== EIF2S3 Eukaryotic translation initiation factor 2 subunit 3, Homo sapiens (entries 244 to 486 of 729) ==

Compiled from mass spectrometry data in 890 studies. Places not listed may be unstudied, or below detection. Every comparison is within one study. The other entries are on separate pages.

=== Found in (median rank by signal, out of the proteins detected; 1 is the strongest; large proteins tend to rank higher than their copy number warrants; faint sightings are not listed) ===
  fibroblasts (Homo sapiens with Murine respirovirus)  #680 of 7300 (1 study)
  pancreatic duct-like organoids  #570 of 5200 (2 studies, 440 to 710)
  Flp-In 293 cells  #700 of 7700 (1 study)
  kidney endothelial cells  #740 of 8500 (1 study)
  Mast97 cells  #750 of 8700 (1 study)
  MV4-11 cells  #660 of 6700 (3 studies, 370 to 1200)
  endothelial colony forming cells  #730 of 8300 (1 study)
  NCI-H292 cells  #360 of 2000 (1 study)
  cardiac endothelial cells  #750 of 8400 (1 study)
  AC16 cells  #660 of 6500 (2 studies, 580 to 740)
  osteoblasts  #690 of 7100 (1 study)
  exocrine pancreas  #630 of 5800 (2 studies, 290 to 970)
  keratinocytes  #550 of 4400 (2 studies, 430 to 660)
  liver endothelial cells  #760 of 8400 (1 study)
  blood outgrowth endothelial cells  #760 of 8300 (1 study)
  cortical organoids  #580 of 4800 (3 studies, 350 to 760)
  skin-derived mast cells  #540 of 4100 (1 study)
  organotypic epidermis  #690 of 6700 (1 study)
  cancer cell lines  #690 of 6600 (1 study)
  iPSC-derived cardiomyocyte differentiation culture  #560 of 4400 (1 study)
  THP-1 cells (Homo sapiens with Mycobacterium marinum)  #470 of 3100 (1 study)
  skin tumor  #690 of 6500 (1 study)
  glioblastoma cells  #680 of 6400 (3 studies, 350 to 2400)
  iPSC-derived astrocytes (Homo sapiens with JC polyomavirus)  #750 of 7600 (1 study)
  CHLA-266 cells  #450 of 2700 (1 study)
  myotubes  #600 of 4800 (1 study)
  1321N1 cells  #900 of 11000 (1 study)
  urothelial tumoroids  #540 of 3800 (1 study)
  Ewing sarcoma xenograft tumors (Homo sapiens with Mus musculus)  #650 of 5600 (1 study)
  naive B cells  #510 of 3300 (2 studies, 460 to 550)
  A673 cells  #680 of 5900 (2 studies, 390 to 970)
  urothelial tumor cells  #540 of 3700 (1 study)
  SGBS preadipocytes  #460 of 2600 (1 study)
  MDA-MB-468 cells  #730 of 6700 (3 studies, 480 to 1000)
  fibroblasts  #730 of 6800 (5 studies, 320 to 1400)
  UMRC-2 cells  #440 of 2400 (1 study)
  NALM-6 cells  #810 of 8100 (1 study)
  peripheral blood mononuclear cells  #550 of 3700 (2 studies, 340 to 760)
  endometrium  #570 of 4000 (1 study)
  hTERT-BJ-5ta fibroblasts  #440 of 2300 (1 study)
  MO3.13 cells  #370 of 1700 (3 studies, 370 to 570)
  colon organoids  #790 of 7500 (1 study)
  cultured adipocytes  #710 of 6000 (1 study)
  skin fibroblasts  #700 of 5700 (3 studies, 680 to 1100)
  KBM-7 cells  #810 of 7500 (1 study)
  brainstem organoids  #510 of 3000 (1 study)
  HFFF-TERT fibroblasts (Homo sapiens with human cytomegalovirus)  #720 of 5800 (1 study)
  tumor interstitial fluid  #450 of 2200 (1 study)
  MFM223 and MDA-MB-231 cells  #780 of 6900 (1 study)
  prostate cancer organoids  #800 of 7100 (1 study)
  THP-1 macrophages  #660 of 4900 (7 studies, 410 to 1100)
  ACH-3P cells  #480 of 2600 (1 study)
  IMR-32 cells  #530 of 3200 (1 study)
  HK-2 cells  #640 of 4600 (2 studies, 500 to 790)
  pluripotent stem cells  #710 of 5600 (1 study)
  neural progenitor cells  #770 of 6500 (4 studies, 260 to 1000)
  monocytes  #490 of 2600 (2 studies, 300 to 670)
  cardiac fibroblasts  #600 of 3900 (1 study)
  WI-38 cells  #480 of 2500 (1 study)
  leukemic stem/progenitor cells  #850 of 7800 (1 study)
  CD34+ bone marrow cells  #620 of 4100 (1 study)
  SK-MEL-28 cells  #810 of 7000 (2 studies, 440 to 1200)
  cancer-associated fibroblasts  #790 of 6700 (2 studies, 450 to 1100)
  differentiated neurons  #550 of 3200 (1 study)
  iPSC-derived cardioids  #660 of 4600 (1 study)
  medulloblastoma  #860 of 7700 (2 studies, 480 to 1200)
  mobilized peripheral blood CD34+ cells  #890 of 8300 (1 study)
  AML cells  #740 of 5700 (3 studies, 330 to 820)
  naive pluripotent stem cells  #640 of 4300 (1 study)
  craniopharyngioma  #590 of 3600 (1 study)
  AML blasts  #700 of 5000 (1 study)
  VL-17A cells  #770 of 6100 (1 study)
  BJ fibroblasts  #490 of 2500 (1 study)
  OCI-AML2 cells  #660 of 4400 (1 study)
  T-ALL cells  #860 of 7500 (1 study)
  mammary epithelial and breast cancer cell lines  #650 of 4300 (1 study)
  CD4+ CAR-T cells  #710 of 5100 (1 study)
  pelvis  #740 of 5400 (1 study)
  stem cell-derived cardiomyocyte aggregates  #630 of 4000 (1 study)
  iPSC-derived neural cells  #920 of 8300 (1 study)
  pleura  #760 of 5500 (1 study)
  ovarian carcinoma  #680 of 4400 (1 study)
  choroid plexus organoids  #810 of 6300 (1 study)
  olfactory neuroepithelial cells  #560 of 2900 (1 study)
  CD8+ T cells  #510 of 2500 (2 studies, 310 to 720)
  HUVEC  #830 of 6500 (5 studies, 550 to 1200)
  rectal cancer  #650 of 4000 (1 study)
  skull bone marrow  #680 of 4300 (1 study)
  myospheres  #510 of 2500 (1 study)
  ARPE-19 cells  #840 of 6600 (2 studies, 640 to 1000)
  Calu-3 cells  #900 of 7400 (2 studies, 450 to 1400)
  chorionic villi  #290 of 770 (1 study)
  iPSC-derived cardiomyocytes  #830 of 6200 (5 studies, 590 to 1300)
  spleen  #600 of 3200 (1 study)
  MAST109 cells  #990 of 8700 (1 study)
  iPSC-derived midbrain progenitor cells  #880 of 6700 (1 study)
  neural stem cells  #980 of 8400 (2 studies, 930 to 1000)
  synovial membrane  #900 of 7000 (1 study)
  melanoma  #850 of 6100 (2 studies, 740 to 960)
  Kasumi-1 cells  #720 of 4300 (2 studies, 430 to 1000)
  esophagus  #740 of 4600 (4 studies, 310 to 1400)
  HEK293A cells  #720 of 4400 (1 study)
  SCC-25 cells  #620 of 3300 (1 study)
  HEL cells  #810 of 5500 (1 study)
  intestine  #560 of 2600 (1 study)
  intestinal organoids  #380 of 1200 (2 studies, 260 to 500)
  monocyte-derived macrophages  #840 of 5800 (4 studies, 690 to 1800)
  midbrain organoids  #880 of 6300 (1 study)
  Hs 578T cells  #840 of 5600 (2 studies, 440 to 1200)
  pelvis bone marrow  #830 of 5500 (1 study)
  colorectal tumor  #1000 of 8000 (2 studies, 820 to 1200)
  brain organoids (Homo sapiens with Oropouche virus)  #810 of 5200 (1 study)
  THP-1 macrophages (Homo sapiens with Vaccinia virus)  #960 of 7200 (1 study)
  B-ALL cells  #480 of 1800 (1 study)
  iPSC-derived dopaminergic neurons  #1100 of 8800 (1 study)
  SeAx cells  #670 of 3500 (1 study)
  iPSC-derived cortical neurons  #840 of 5500 (2 studies, 680 to 1000)
  adipocytes  #700 of 3700 (2 studies, 320 to 1100)
  3D bone model  #660 of 3300 (1 study)
  22Rv1 cells  #750 of 4200 (6 studies, 310 to 2100)
  intermediate monocytes  #740 of 4100 (1 study)
  dermal microvascular endothelial cells  #950 of 6700 (2 studies, 760 to 1100)
  cartilage chondrocytes  #640 of 3100 (1 study)
  iris  #610 of 2800 (1 study)
  RERF-LC-KJ cells  #660 of 3300 (1 study)
  trophoblast stem cells  #770 of 4400 (1 study)
  honeycomb cyst airway  #690 of 3500 (1 study)
  OSU-CLL cells  #340 of 840 (1 study)
  lung  #810 of 4700 (7 studies, 390 to 1900)
  prostate  #810 of 4700 (2 studies, 580 to 1000)
  iPSC-derived neuronal cells  #1000 of 7600 (1 study)
  cerebral organoids  #990 of 6800 (3 studies, 440 to 2000)
  ventricular zone  #610 of 2600 (1 study)
  pancreatic neuroendocrine neoplasm  #1000 of 7000 (1 study)
  BT-474 cells  #920 of 5800 (4 studies, 510 to 1100)
  K029A cells  #990 of 6600 (1 study)
  maternal-fetal contact region  #430 of 1200 (1 study)
  breast tumor  #840 of 4600 (5 studies, 760 to 1200)
  HSC-6 cells  #700 of 3200 (1 study)
  oral squamous cell carcinoma  #840 of 4600 (1 study)
  iPSC-derived microglia  #1000 of 6500 (3 studies, 900 to 1000)
  HL-60 cells  #750 of 3600 (2 studies, 520 to 970)
  HaCaT cells  #570 of 2100 (5 studies, 210 to 620)
  gingival fibroblasts (Homo sapiens with Human alphaherpesvirus 1)  #910 of 5200 (1 study)
  double-positive cells  #960 of 5800 (1 study)
  thoracic aorta  #1000 of 6800 (1 study)
  skull  #820 of 4200 (2 studies, 620 to 1000)
  LM2 cells  #1100 of 7400 (1 study)
  epidermis  #550 of 1800 (2 studies, 360 to 740)
  induced neurons  #980 of 5900 (5 studies, 650 to 1800)
  limbal epithelial stem cells  #820 of 4100 (1 study)
  lung adenocarcinoma cells  #1100 of 7100 (2 studies, 780 to 1400)
  pancreatic cancer cell lines  #780 of 3500 (1 study)
  DAOY cells  #1000 of 5900 (2 studies, 490 to 1500)
  acute myeloid leukemia cells  #860 of 4300 (1 study)
  dermal fibroblasts  #1000 of 5700 (8 studies, middle half 670 to 1200)
  HMy2.C1R cells  #1200 of 7700 (1 study)
  induced hepatocytes  #1000 of 5900 (1 study)
  LS180 cells  #1400 of 11000 (1 study)
  neurons  #1000 of 5800 (1 study)
  exocrine pancreas parenchyma  #660 of 2500 (1 study)
  blood serum  #490 of 1300 (1 study)
  skin  #790 of 3400 (9 studies, middle half 520 to 1100)
  proximal tubular epithelial cells  #1100 of 6400 (1 study)
  small airway  #700 of 2600 (1 study)
  differentiated neural progenitor cells  #1100 of 5900 (1 study)
  platelets  #820 of 3500 (4 studies, 560 to 1600)
  sonicate fluid  #730 of 2700 (1 study)
  786-O cells  #560 of 1600 (1 study)
  B cells  #750 of 2900 (3 studies, 440 to 1200)
  vertebra  #1100 of 5700 (1 study)
  vertebra bone marrow  #1000 of 5400 (1 study)
  kidney cortex  #850 of 3600 (2 studies, 640 to 1100)
  iPSC-derived midbrain dopaminergic neurons  #1200 of 6800 (2 studies, 1100 to 1200)
  HBLAK cells  #700 of 2400 (1 study)
  NCM460 cells  #530 of 1300 (1 study)
  placental villi (Homo sapiens with Zika virus)  #820 of 3200 (1 study)
  cortical plate  #730 of 2600 (1 study)
  umbilical vein endothelial cells  #1100 of 5900 (3 studies, 390 to 1200)
  LGG275 astrocytoma cells  #1100 of 5300 (1 study)
  aortic smooth muscle cells  #1100 of 5300 (1 study)
  appendix  #670 of 2000 (1 study)
  colon goblet cells  #1200 of 6800 (1 study)
  adrenal gland  #1200 of 6300 (3 studies, 380 to 1500)
  pheochromocytoma cells  #910 of 3600 (1 study)
  colon  #1000 of 4400 (5 studies, 680 to 1500)
  intrahepatic cholangiocarcinoma cell lines  #780 of 2700 (1 study)
  ReN-derived astrocytes  #730 of 2300 (1 study)
  mature monocyte-derived dendritic cells  #930 of 3800 (1 study)
  epithelium overlying fibroblastic foci  #760 of 2500 (1 study)
  C3A cells  #890 of 3400 (1 study)
  pancreatic β-like cell spheroids  #740 of 2400 (1 study)
  ocular surface  #610 of 1600 (1 study)
  prefrontal cortex  #1100 of 5100 (2 studies, 710 to 1500)
  iPSC-derived macrophages  #1100 of 5300 (3 studies, 1100 to 1600)
  fibroblastic foci  #800 of 2700 (1 study)
  stem cell-derived islets  #1100 of 4700 (1 study)
  coronary artery smooth muscle cells  #930 of 3600 (2 studies, 910 to 940)
  bile duct  #1000 of 4600 (1 study)
  tumor  #1200 of 6200 (1 study)
  right atrium  #1100 of 5200 (1 study)
  MUTZ-3 cells  #1000 of 4200 (1 study)
  HCA2 fibroblasts  #700 of 2000 (1 study)
  placental villi  #900 of 3200 (1 study)
  transplanted colon organoids  #1100 of 4700 (1 study)
  monocyte-derived mature dendritic cells (Homo sapiens with Human alphaherpesvirus 1)  #990 of 3900 (1 study)
  monocyte-derived mature dendritic cells  #990 of 3900 (1 study)
  metastatic pancreatic ductal adenocarcinoma tumor  #1300 of 7000 (1 study)
  cardiac microtissue  #920 of 3300 (1 study)
  CHME3 cells  #990 of 3800 (1 study)
  monocyte-derived mature dendritic cells (Homo sapiens with Human alphaherpesvirus 2)  #1000 of 3900 (1 study)
  mature monocyte-derived dendritic cells (Homo sapiens with human herpesvirus 1)  #990 of 3800 (1 study)
  IMR-90 cells  #1400 of 7500 (1 study)
  meninges  #910 of 3100 (1 study)
  blood platelets  #830 of 2600 (4 studies, 710 to 1500)
  mature monocyte-derived dendritic cells (Homo sapiens with human herpesvirus 2)  #1000 of 3800 (1 study)
  HFF cells infected with parasites (Toxoplasma gondii with Homo sapiens)  #1000 of 4000 (1 study)
  myocardium  #880 of 2800 (1 study)
  blood neutrophils  #1000 of 3800 (9 studies, middle half 920 to 1300)
  iPSC-derived endothelial cells  #1400 of 6700 (1 study)
  epidermis of skin equivalent  #1000 of 3700 (1 study)
  red blood cells  #510 of 930 (1 study)
  meningioma  #550 of 1100 (1 study)
  liver  #1200 of 4700 (13 studies, middle half 940 to 1300)
  bronchoalveolar lavage fluid  #1200 of 4600 (1 study)
  prostate tumor xenograft  #660 of 1500 (1 study)
  substantia nigra  #1200 of 5000 (2 studies, 940 to 1500)
  sperm  #1100 of 4000 (5 studies, 950 to 1700)
  HepaRG cells  #820 of 2200 (1 study)
  premotor cortex  #1100 of 3700 (1 study)
  iPSC-derived podocytes  #1000 of 3400 (1 study)
  HEK293T cells (Homo sapiens with Human immunodeficiency virus 2)  #500 of 810 (1 study)
  MDA-MB-231-LM2 cells  #1300 of 5600 (1 study)
  liver microtissues  #640 of 1300 (1 study)
  tumor-associated macrophages  #1200 of 4700 (2 studies, 670 to 1700)
  primary hepatocytes  #1200 of 4900 (3 studies, 720 to 1400)
  brain  #1300 of 5100 (3 studies, 1200 to 2100)
  olfactory mucosa  #1000 of 3300 (1 study)
  MEL202 R625G-DEG cells  #1600 of 7900 (1 study)
  breast  #1500 of 6600 (2 studies, 790 to 2100)
  BeWo b30 cells  #1100 of 4000 (1 study)
  thrombus  #880 of 2300 (1 study)
  anterior lens capsule  #1400 of 5500 (1 study)